# Polar metabolites in bronchoalveolar lavage fluid of saline-treated C57BL/6 mice (HILIC, negative mode)

Male C57BL/6 mice aged 8-10 weeks received intratracheal saline as controls for the bleomycin fibrosis model. Their lungs were washed with saline, and the cell-free lavage fluid was analysed. Polar metabolites were measured by untargeted HILIC LC-MS/MS in negative ion mode.

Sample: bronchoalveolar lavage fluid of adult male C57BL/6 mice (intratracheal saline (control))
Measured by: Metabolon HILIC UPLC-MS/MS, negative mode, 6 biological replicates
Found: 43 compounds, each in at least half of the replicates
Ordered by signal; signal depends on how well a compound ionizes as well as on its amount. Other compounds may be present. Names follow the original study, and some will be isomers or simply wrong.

Glucose; Threonic acid; Lactic acid; Succinic acid; Glyceric acid; PG 16:0_18:2; Pyroglutamic acid; Xanthine; 2-Oxoglutaric acid; PG 16:0_16:0; Allantoin; Erythronic acid (tentative); Methylmalonic acid; myo-Inositol; N-Acetylaspartic acid; Orotic acid; 2-Hydroxyisovaleric acid.
Gulonic acid (tentative); 3-Hydroxybutyric acid; 3-Hydroxy-3-methylglutaric acid; Maltose; Fumaric acid; Pyruvic acid; N-Acetylserine; 2-Hydroxybutyric acid or 2-Hydroxyisobutyric acid; Ascorbic acid 3-sulfate (tentative); PE 16:0/18:2; 2,3-Dihydroxybutyric acid; 2-O-Methylascorbic acid; PI 18:0/20:4; Ethylmalonic acid; 2-Oxoadipic acid; Glucuronic acid; 2,6-Dihydroxybenzoic acid.
Glutaric acid; Mannose; 3-Hydroxyisobutyric acid; alpha-Ketoglutaramate (tentative); 3-Hydroxyisovaleric acid; 3-Methyl-2-oxobutanoic acid; Cholesterol sulfate; Mannitol or Sorbitol; Fructose.

Glucose, threonic acid, lactic acid and succinic acid lead the list. Phosphatidylglycerols (PG 16:0_18:2 and PG 16:0_16:0) are detected, consistent with pulmonary surfactant in the alveolar lining fluid.